## Pseudomonas aeruginosa roxS, histidine kinase

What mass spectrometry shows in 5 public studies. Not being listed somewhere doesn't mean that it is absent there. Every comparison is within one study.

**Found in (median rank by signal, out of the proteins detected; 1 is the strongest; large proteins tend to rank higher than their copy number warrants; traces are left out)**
- cultured cells (Pseudomonas aeruginosa with Pseudomonas phage WCHPA-P1) [#1200 of 3400 (1 study)]
- cultured cells [#2300 of 3800 (3 studies, 960 to 2900)]

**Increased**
- hydrogen peroxide (2 h) vs untreated 2 h control, in Pseudomonas aeruginosa clinical isolate LESB58 grown in cation-adjusted Mueller-Hinton broth: 1.8-fold (n=4)
- carbenicillin (4 h) vs untreated 4 h control, in Pseudomonas aeruginosa clinical isolate LESB58 grown in cation-adjusted Mueller-Hinton broth: 1.8-fold (n=4)